Human plasma lipids 4 hours after a gamma-linolenic acid-rich borage oil meal compared with before the meal

Healthy volunteers in a crossover trial ate a test meal made with borage oil, which is unusually rich in gamma-linolenic acid (GLA), an omega-6 fatty acid with 18 carbons and three double bonds. Plasma sampled 4 hours after the meal is compared with fasting plasma from the same test days, with each volunteer tested on several days. Dietary fatty acids first appear in plasma in chylomicron triacylglycerols and are later redistributed to other lipid classes.

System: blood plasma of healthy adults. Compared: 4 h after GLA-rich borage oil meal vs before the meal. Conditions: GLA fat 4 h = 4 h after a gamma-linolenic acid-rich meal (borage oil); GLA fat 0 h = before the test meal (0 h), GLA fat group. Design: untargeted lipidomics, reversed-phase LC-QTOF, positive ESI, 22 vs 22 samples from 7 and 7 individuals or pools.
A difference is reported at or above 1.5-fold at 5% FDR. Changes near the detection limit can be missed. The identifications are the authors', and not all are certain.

Of 249 compounds tested, 49 were higher and none lower in “GLA fat 4 h” than in “GLA fat 0 h”.

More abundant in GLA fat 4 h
- TG 54:8; 44x, 22/22 agree
- TG 54:9; 43x, 22/22 agree
- TG 48:5; 36x, 22/22 agree
- TG 42:2; 23x, 22/22 agree
- TG 58:4; 20x, 22/22 agree
- TG 48:6; 19x, 22/22 agree
- TG 48:4; 17x, 22/22 agree
- TG 60:4; 14x, 22/22 agree
- TG 42:3; 13x, 22/22 agree
- TG 58:5; 11x, 22/22 agree
- TG 54:7; 10x, 22/22 agree
- TG 46:4; 8.7x, 22/22 agree
- TG 58:3; 8.6x, 22/22 agree
- TG 46:3; 8.4x, 22/22 agree
- TG 44:2; 8.2x, 22/22 agree
- TG 52:6; 7.9x, 22/22 agree
- TG 50:6; 7.7x, 22/22 agree
- TG 60:3; 7.6x, 22/22 agree
- TG 60:6; 7.3x, 22/22 agree
- TG 46:2; 7.2x, 22/22 agree
- LPC 18:3; 6.3x, 22/22 agree
- TG 62:4; 6.2x, 22/22 agree
- TG 50:5; 6.2x, 22/22 agree
- TG 46:5; 6.1x, 22/22 agree
- TG 48:3; 6x, 22/22 agree
- TG 60:5; 6x, 22/22 agree
- TG 58:2; 5.2x, 22/22 agree
- TG 42:1; 4.8x, 22/22 agree
- TG 52:5; 4.7x, 22/22 agree
- TG 54:6; 4.5x, 22/22 agree
- TG 56:2; 3.8x, 22/22 agree
- TG 56:3; 3.8x, 22/22 agree
- TG 56:10; 3.7x, 22/22 agree
- TG 56:9; 3.7x, 22/22 agree
- TG 56:4; 3.7x, 21/22 agree
- TG 46:1; 3.6x, 20/22 agree
- TG 62:3; 3.6x, 22/22 agree
- TG 44:1; 3.2x, 21/22 agree
- TG 64:3; 2.8x, 21/22 agree
- TG 58:6; 2.6x, 21/22 agree
- TG 44:0; 2.6x, 22/22 agree
- TG 40:0; 2.4x, 22/22 agree
- DG 36:5; 2.3x, 22/22 agree
- TG 60:2; 2.3x, 21/22 agree
- TG 40:1; 2.3x, 22/22 agree
- TG 56:1; 2x, 21/22 agree
- TG 42:0; 2x, 21/22 agree
- PC 34:3; 1.8x, 22/22 agree
- TG 64:4; 1.7x, 20/22 agree

Highly unsaturated triacylglycerols lead the list, with TG 54:8 and TG 54:9 up more than 40-fold. LPC 18:3 also rises, showing an 18:3 fatty acid appearing in lysophosphatidylcholine as well as in triacylglycerols. Lipid sum names do not distinguish GLA from alpha-linolenic acid. The 22 samples per group are repeat test days from 7 volunteers, not 22 separate people.